Rattus norvegicus Tmem97 Sigma intracellular receptor 2

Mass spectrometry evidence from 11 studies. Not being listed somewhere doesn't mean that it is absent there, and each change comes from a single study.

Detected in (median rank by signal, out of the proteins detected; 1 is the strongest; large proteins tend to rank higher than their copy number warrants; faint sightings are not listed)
INS-1E cells; #1900 of 10000 (1 study)
cultured neuronal cells; #2000 of 6300 (1 study)
bone marrow mesenchymal stromal cells; #2600 of 7300 (1 study)
liver; #2100 of 4100 (3 studies, 2000 to 4100)
prostate; #2200 of 3900 (1 study)
primitive heart tube; #3600 of 7100 (1 study)
heart primordium; #3700 of 7200 (1 study)

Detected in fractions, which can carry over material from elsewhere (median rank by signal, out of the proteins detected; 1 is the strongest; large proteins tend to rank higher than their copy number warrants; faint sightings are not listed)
INS-1E cells, membranes; #1200 of 9300 (1 study)

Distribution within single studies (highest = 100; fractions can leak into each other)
fractions of INS-1E cells: membranes 100, whole 60, nucleus 12

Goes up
angiotumoroid (tumor cells plus microvascular fragments) vs microvascular fragment spheroid — angiotumoroids of primary rat breast tumor cells co-cultured with adipose-derived microvascular fragments in low-attachment culture vs spheroids of rat adipose-derived microvascular fragments grown in low-attachment culture — 1.5-fold (n=4)
bile acid diet (1% w/w, 10 days) vs control diet — colonic epithelial cells isolated from male Wistar Munich rats — 1.5-fold (n=5)

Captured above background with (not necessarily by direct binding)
UV crosslinking vs no UV, after pacSph labelling — streptavidin pull-downs of pacSph-labelled sphingolipid-protein complexes from Sgpl1-knockout rat Ins1E cells — 10-fold (n=4, technical repeats)

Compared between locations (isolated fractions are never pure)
nucleus vs total lysate — Rattus norvegicus INS-1E cells — 5.2-fold lower (n=3)